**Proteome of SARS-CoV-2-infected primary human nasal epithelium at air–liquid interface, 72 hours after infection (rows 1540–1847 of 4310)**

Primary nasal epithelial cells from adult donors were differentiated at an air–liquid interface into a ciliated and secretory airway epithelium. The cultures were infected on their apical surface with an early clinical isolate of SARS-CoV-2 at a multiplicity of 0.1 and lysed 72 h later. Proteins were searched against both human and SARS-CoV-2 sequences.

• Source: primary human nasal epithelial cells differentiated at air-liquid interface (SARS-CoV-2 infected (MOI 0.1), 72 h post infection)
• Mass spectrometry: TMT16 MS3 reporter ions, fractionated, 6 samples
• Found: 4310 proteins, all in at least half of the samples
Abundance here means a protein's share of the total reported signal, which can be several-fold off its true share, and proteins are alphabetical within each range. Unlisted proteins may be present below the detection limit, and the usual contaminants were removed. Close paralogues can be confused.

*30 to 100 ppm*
• ACAD9 (Complex I assembly factor ACAD9, mitochondrial)
• ACO1 (Cytoplasmic aconitate hydratase)
• ACSF3 (Malonate--CoA ligase ACSF3, mitochondrial)
• ACSL1 (Long-chain-fatty-acid--CoA ligase 1)
• ACTL6A (Actin-like protein 6A)
• ADD3 (Gamma-adducin)
• ADGB (Androglobin)
• ALDH1A3 (Retinaldehyde dehydrogenase 3)
• ALDH5A1 (Succinate-semialdehyde dehydrogenase, mitochondrial)
• ALDH6A1 (Methylmalonate-semialdehyde/malonate-semialdehyde dehydrogenase [acylating], mitochondrial)
• ALDOC (Fructose-bisphosphate aldolase C)
• ALG1 (Chitobiosyldiphosphodolichol beta-mannosyltransferase)
• AP1M1 (AP-1 complex subunit mu-1)
• AP3D1 (AP-3 complex subunit delta-1)
• APMAP (Adipocyte plasma membrane-associated protein)
• APOO (MICOS complex subunit MIC26)
• ARFGEF1 (Brefeldin A-inhibited guanine nucleotide-exchange protein 1)
• ARGLU1 (Arginine and glutamate-rich protein 1)
• ARL6 (ADP-ribosylation factor-like protein 6)
• ARMT1 (Damage-control phosphatase ARMT1)
• ARPC1A (Actin-related protein 2/3 complex subunit 1A)
• ARSA (Arylsulfatase A)
• ATL3 (Atlastin-3)
• ATP13A1 (Endoplasmic reticulum transmembrane helix translocase)
• ATP2B1 (Plasma membrane calcium-transporting ATPase 1)
• ATP5MK (ATP synthase F(0) complex subunit k, mitochondrial)
• AUH (Methylglutaconyl-CoA hydratase, mitochondrial)
• BANF1 (Barrier-to-autointegration factor)
• BAX (Apoptosis regulator BAX)
• BCAT2 (Branched-chain-amino-acid aminotransferase, mitochondrial)
• BROX (BRO1 domain-containing protein BROX)
• BSPRY (B box and SPRY domain-containing protein)
• CAB39 (Calcium-binding protein 39)
• CAPN5 (Calpain-5)
• CASK (Peripheral plasma membrane protein CASK)
• CBX5 (Chromobox protein homolog 5)
• CCDC124 (Coiled-coil domain-containing protein 124)
• CCDC17 (Coiled-coil domain-containing protein 17)
• CCDC187 (Coiled-coil domain-containing protein 187)
• CCDC47 (PAT complex subunit CCDC47)
• CD2AP (CD2-associated protein)
• CDC42BPB (Serine/threonine-protein kinase MRCK beta)
• CDC5L (Cell division cycle 5-like protein)
• CDV3 (Protein CDV3 homolog)
• CEP131 (Centrosomal protein of 131 kDa)
• CEP290 (Centrosomal protein of 290 kDa)
• CES2 (Cocaine esterase)
• CETN2 (Centrin-2)
• CFAP126 (Protein Flattop)
• CFAP70 (Cilia- and flagella-associated protein 70)
• CHMP1A (Charged multivesicular body protein 1a)
• CHMP4B (Charged multivesicular body protein 4b)
• CLDN4 (Claudin-4)
• CLMN (Calmin)
• CMBL (Carboxymethylenebutenolidase homolog)
• COPE (Coatomer subunit epsilon)
• COPS5 (COP9 signalosome complex subunit 5)
• COPS6 (COP9 signalosome complex subunit 6)
• COPZ1 (Coatomer subunit zeta-1)
• CORO1C (Coronin-1C)
• CORO7 (Coronin-7)
• CPSF7 (Cleavage and polyadenylation specificity factor subunit 7)
• CSNK2A2 (Casein kinase II subunit alpha')
• CSNK2B (Casein kinase II subunit beta)
• CUL5 (Cullin-5)
• CXCL1 (Growth-regulated alpha protein)
• CYB5R2 (NADH-cytochrome b5 reductase 2)
• DDR1 (Epithelial discoidin domain-containing receptor 1)
• DDRGK1 (DDRGK domain-containing protein 1)
• DDX19A/DDX19B (ATP-dependent RNA helicase DDX19A)
• DDX42 (ATP-dependent RNA helicase DDX42)
• DGKA (Diacylglycerol kinase alpha)
• DHRS4 (Dehydrogenase/reductase SDR family member 4)
• DHX30 (ATP-dependent RNA helicase DHX30)
• DIABLO (Diablo IAP-binding mitochondrial protein)
• DNAH1 (Dynein axonemal heavy chain 1)
• DNAH10 (Dynein axonemal heavy chain 10)
• DNAJB11 (DnaJ homolog subfamily B member 11)
• DPYD (Dihydropyrimidine dehydrogenase [NADP(+)])
• DPYSL2 (Dihydropyrimidinase-related protein 2)
• DUOX1 (Dual oxidase 1)
• DYNC1LI2 (Cytoplasmic dynein 1 light intermediate chain 2)
• DYNLRB2 (Dynein light chain roadblock-type 2)
• ECHDC1 (Ethylmalonyl-CoA decarboxylase)
• EDF1 (Endothelial differentiation-related factor 1)
• EIF5 (Eukaryotic translation initiation factor 5)
• ENAH (Protein enabled homolog)
• ENOPH1 (Enolase-phosphatase E1)
• ENTPD5 (Nucleoside diphosphate phosphatase ENTPD5)
• ERICH5 (Glutamate-rich protein 5)
• ESYT2 (Extended synaptotagmin-2)
• EXOC1 (Exocyst complex component 1)
• EXOC4 (Exocyst complex component 4)
• F3 (Tissue factor)
• FAM162A (Protein FAM162A)
• FAM3C (Protein FAM3C)
• FARSA (Phenylalanine--tRNA ligase alpha subunit)
• FKBP3 (Peptidyl-prolyl cis-trans isomerase FKBP3)
• FKBP8 (Peptidyl-prolyl cis-trans isomerase FKBP8)
• G3BP2 (Ras GTPase-activating protein-binding protein 2)
• GAR1 (H/ACA ribonucleoprotein complex subunit 1)
• GAS2L2 (GAS2-like protein 2)
• GBP6 (Guanylate-binding protein 6)
• GCHFR (GTP cyclohydrolase 1 feedback regulatory protein)
• GCLM (Glutamate--cysteine ligase regulatory subunit)
• GNAI1 (Guanine nucleotide-binding protein G(i) subunit alpha-1)
• GNAS (Guanine nucleotide-binding protein G(s) subunit alpha isoforms short)
• GNB1 (Guanine nucleotide-binding protein G(I)/G(S)/G(T) subunit beta-1)
• GPS1 (COP9 signalosome complex subunit 1)
• GRB2 (Growth factor receptor-bound protein 2)
• GRPEL1 (GrpE protein homolog 1, mitochondrial)
• GYG1 (Glycogenin-1)
• H2AJ (Histone H2A.J)
• HCFC1 (Host cell factor 1)
• HCLS1 (Hematopoietic lineage cell-specific protein)
• HDGFL2 (Hepatoma-derived growth factor-related protein 2)
• HDHD3 (Haloacid dehalogenase-like hydrolase domain-containing protein 3)
• HGS (Hepatocyte growth factor-regulated tyrosine kinase substrate)
• HMGA2 (High mobility group protein HMGI-C)
• HMGB3 (High mobility group protein B3)
• HMGN2 (Non-histone chromosomal protein HMG-17)
• HSD17B8 ((3R)-3-hydroxyacyl-CoA dehydrogenase)
• HSPBP1 (Hsp70-binding protein 1)
• HTATSF1 (17S U2 SnRNP complex component HTATSF1)
• HYDIN (Hydrocephalus-inducing protein homolog)
• IFI30 (Gamma-interferon-inducible lysosomal thiol reductase)
• IFT122 (Intraflagellar transport protein 122 homolog)
• IK (Protein Red)
• ILK (Scaffold protein ILK)
• INIP (SOSS complex subunit C)
• INTS1 (Integrator complex subunit 1)
• IRF6 (Interferon regulatory factor 6)
• IST1 (IST1 homolog)
• ITGAV (Integrin alpha-V)
• ITPR3 (Inositol 1,4,5-trisphosphate-gated calcium channel ITPR3)
• JAGN1 (Protein jagunal homolog 1)
• KIF2A (Kinesin-like protein KIF2A)
• KPNA3 (Importin subunit alpha-4)
• KYNU (Kynureninase)
• LACTB2 (Endoribonuclease LACTB2)
• LAMC2 (Laminin subunit gamma-2)
• LANCL1 (Glutathione S-transferase LANCL1)
• LGALS1 (Galectin-1)
• LGALS9 (Galectin-9)
• LIN7C (Protein lin-7 homolog C)
• LRRC46 (Leucine-rich repeat-containing protein 46)
• LY6D (Lymphocyte antigen 6D)
• LYPLA2 (Acyl-protein thioesterase 2)
• MAN2B1 (Lysosomal alpha-mannosidase)
• MARCKS (Myristoylated alanine-rich C-kinase substrate)
• MAT2B (Methionine adenosyltransferase 2 subunit beta)
• MDH1B (Putative malate dehydrogenase 1B)
• ME1 (NADP-dependent malic enzyme)
• ME2 (NAD-dependent malic enzyme, mitochondrial)
• METAP2 (Methionine aminopeptidase 2)
• MGST2 (Microsomal glutathione S-transferase 2)
• MIPEP (Mitochondrial intermediate peptidase)
• MRPL9 (Large ribosomal subunit protein bL9m)
• MRPS15 (Small ribosomal subunit protein uS15m)
• MT2A/MT1G (Metallothionein-2)
• MTAP (S-methyl-5'-thioadenosine phosphorylase)
• MUC4 (Mucin-4)
• NASP (Nuclear autoantigenic sperm protein)
• NCLN (BOS complex subunit NCLN)
• NDUFA8 (NADH dehydrogenase [ubiquinone] 1 alpha subcomplex subunit 8)
• NDUFB6 (NADH dehydrogenase [ubiquinone] 1 beta subcomplex subunit 6)
• NDUFS4 (NADH dehydrogenase [ubiquinone] iron-sulfur protein 4, mitochondrial)
• NEDD8 (Ubiquitin-like protein NEDD8)
• NHSL3 (NHS-like protein 3)
• NME3 (Nucleoside diphosphate kinase 3)
• NOP58 (Nucleolar protein 58)
• NPEPL1 (Probable aminopeptidase NPEPL1)
• NPHP1 (Nephrocystin-1)
• NPLOC4 (Nuclear protein localization protein 4 homolog)
• NSDHL (Sterol-4-alpha-carboxylate 3-dehydrogenase, decarboxylating)
• NUDCD2 (NudC domain-containing protein 2)
• OAS1 (2'-5'-oligoadenylate synthase 1)
• OPLAH (5-oxoprolinase)
• orf8 (Orf8 protein) from Severe acute respiratory syndrome coronavirus 2
• PABPC4 (Polyadenylate-binding protein 4)
• PAICS (Bifunctional phosphoribosylaminoimidazole carboxylase/phosphoribosylaminoimidazole succinocarboxamide synthetase)
• PARVA (Alpha-parvin)
• PCCA (Propionyl-CoA carboxylase alpha chain, mitochondrial)
• PCK2 (Phosphoenolpyruvate carboxykinase [GTP], mitochondrial)
• PCNP (PEST proteolytic signal-containing nuclear protein)
• PDCD4 (Programmed cell death protein 4)
• PEX11B (Peroxisomal membrane protein 11B)
• PFKM (ATP-dependent 6-phosphofructokinase, muscle type)
• PGGT1B (Geranylgeranyl transferase type-1 subunit beta)
• PIERCE1 (Piercer of microtubule wall 1 protein)
• PITPNB (Phosphatidylinositol transfer protein beta isoform)
• PITRM1 (Presequence protease, mitochondrial)
• PKP1 (Plakophilin-1)
• PLD3 (5'-3' exonuclease PLD3)
• PLEKHA5 (Pleckstrin homology domain-containing family A member 5)
• PLPBP (Pyridoxal phosphate homeostasis protein)
• PLXNB2 (Plexin-B2)
• PMPCA (Mitochondrial-processing peptidase subunit alpha)
• PNPT1 (Polyribonucleotide nucleotidyltransferase 1, mitochondrial)
• POC5 (Centrosomal protein POC5)
• POLR2A (DNA-directed RNA polymerase II subunit RPB1)
• PPCS (Phosphopantothenate--cysteine ligase)
• PPME1 (Protein phosphatase methylesterase 1)
• PPT1 (Palmitoyl-protein thioesterase 1)
• PRKCI (Protein kinase C iota type)
• PRKRA (Interferon-inducible double-stranded RNA-dependent protein kinase activator A)
• PRMT5 (Protein arginine N-methyltransferase 5)
• PROM1 (Prominin-1)
• PRPSAP1 (Phosphoribosyl pyrophosphate synthase-associated protein 1)
• PRRC2C (Protein PRRC2C)
• PSAT1 (Phosphoserine aminotransferase)
• PSMD12 (26S proteasome non-ATPase regulatory subunit 12)
• PSMD9 (26S proteasome non-ATPase regulatory subunit 9)
• PTCD3 (Small ribosomal subunit protein mS39)
• PTPN11 (Tyrosine-protein phosphatase non-receptor type 11)
• PTPN23 (Tyrosine-protein phosphatase non-receptor type 23)
• PUF60 (Poly(U)-binding-splicing factor PUF60)
• PYM1 (Partner of Y14 and mago)
• RAB18 (Ras-related protein Rab-18)
• RAB27A (Ras-related protein Rab-27A)
• RAB35 (Ras-related protein Rab-35)
• RAB5B (Ras-related protein Rab-5B)
• RABL2B/RABL2A (Rab-like protein 2B)
• RARRES1 (Retinoic acid receptor responder protein 1)
• RBBP7 (Histone-binding protein RBBP7)
• RBM10 (RNA-binding protein 10)
• RBM12 (RNA-binding protein 12)
• RCN1 (Reticulocalbin-1)
• RDH11 (Retinol dehydrogenase 11)
• RDX (Radixin)
• REXO2 (Oligoribonuclease, mitochondrial)
• RIBC2 (RIB43A-like with coiled-coils protein 2)
• RMDN1 (Regulator of microtubule dynamics protein 1)
• RP1 (Oxygen-regulated protein 1)
• RPS6KA3 (Ribosomal protein S6 kinase alpha-3)
• RRAD (GTP-binding protein RAD)
• RSPH14 (Radial spoke head 14 homolog)
• SACM1L (Phosphatidylinositol-3-phosphatase SAC1)
• SAFB2 (Scaffold attachment factor B2)
• SARS2 (Serine--tRNA ligase, mitochondrial)
• SART3 (Spliceosome associated factor 3, U4/U6 recycling protein)
• SEC16A (Protein transport protein Sec16A)
• SERPINF1 (Pigment epithelium-derived factor)
• SF3A2 (Splicing factor 3A subunit 2)
• SFXN3 (Sideroflexin-3)
• SGPL1 (Sphingosine-1-phosphate lyase 1)
• SGSH (N-sulphoglucosamine sulphohydrolase)
• SH3PXD2B (SH3 and PX domain-containing protein 2B)
• SKIC3 (Superkiller complex protein 3)
• SLC15A2 (Solute carrier family 15 member 2)
• SLC25A13 (Electrogenic aspartate/glutamate antiporter SLC25A13, mitochondrial)
• SLC39A7 (Zinc transporter SLC39A7)
• SMARCA5 (SWI/SNF-related matrix-associated actin-dependent regulator of chromatin subfamily A member 5)
• SMC3 (Structural maintenance of chromosomes protein 3)
• SMU1 (WD40 repeat-containing protein SMU1)
• SNRNP40 (U5 small nuclear ribonucleoprotein 40 kDa protein)
• SNTB1 (Beta-1-syntrophin)
• SNX12 (Sorting nexin-12)
• SPCS2 (Signal peptidase complex subunit 2)
• SPEF1 (Sperm flagellar protein 1)
• SRP72 (Signal recognition particle subunit SRP72)
• SRSF10 (Serine/arginine-rich splicing factor 10)
• STAT6 (Signal transducer and activator of transcription 6)
• STAU1 (Double-stranded RNA-binding protein Staufen homolog 1)
• STXBP1 (Syntaxin-binding protein 1)
• STYXL1 (Serine/threonine/tyrosine-interacting-like protein 1)
• SUPT16H (FACT complex subunit SPT16)
• SYNGR2 (Synaptogyrin-2)
• SYTL1 (Synaptotagmin-like protein 1)
• TAPBP (Tapasin)
• TBCB (Tubulin-folding cofactor B)
• TCEAL3/TCEAL5/TCEAL6 (Transcription elongation factor A protein-like 3)
• THEM6 (Protein THEM6)
• THOP1 (Thimet oligopeptidase)
• THUMPD1 (THUMP domain-containing protein 1)
• TIAL1 (Nucleolysin TIAR)
• TIMM50 (Mitochondrial import inner membrane translocase subunit TIM50)
• TM9SF4 (Transmembrane 9 superfamily member 4)
• TMC5 (Transmembrane channel-like protein 5)
• TMED9 (Transmembrane emp24 domain-containing protein 9)
• TMTC3 (Protein O-mannosyl-transferase TMTC3)
• TMX1 (Thioredoxin-related transmembrane protein 1)
• TOP1 (DNA topoisomerase 1)
• TPD52 (Tumor protein D52)
• TREX1 (Three-prime repair exonuclease 1)
• TRIP10 (Cdc42-interacting protein 4)
• TRIP6 (Thyroid receptor-interacting protein 6)
• TSPAN1 (Tetraspanin-1)
• UBA7 (Ubiquitin-like modifier-activating enzyme 7)
• UBE2K (Ubiquitin-conjugating enzyme E2 K)
• UBE2M (NEDD8-conjugating enzyme Ubc12)
• UBR4 (E3 ubiquitin-protein ligase UBR4)
• UBXN1 (UBX domain-containing protein 1)
• UBXN4 (UBX domain-containing protein 4)
• UCHL3 (Ubiquitin carboxyl-terminal hydrolase isozyme L3)
• UFM1 (Ubiquitin-fold modifier 1)
• UMPS (Uridine 5'-monophosphate synthase)
• VPS26A (Vacuolar protein sorting-associated protein 26A)
• VPS4B (Vacuolar protein sorting-associated protein 4B)
• WASF2 (Actin-binding protein WASF2)
• YBX3 (Y-box-binding protein 3)
• YTHDF2 (YTH domain-containing family protein 2)
• YY1 (Transcriptional repressor protein YY1)
• ZC2HC1A (Zinc finger C2HC domain-containing protein 1A)
• ZNF207 (BUB3-interacting and GLEBS motif-containing protein ZNF207)
• ZNF638 (Zinc finger protein 638)
• ZRANB2 (Zinc finger Ran-binding domain-containing protein 2)
• ZZEF1 (Zinc finger ZZ-type and EF-hand domain-containing protein 1)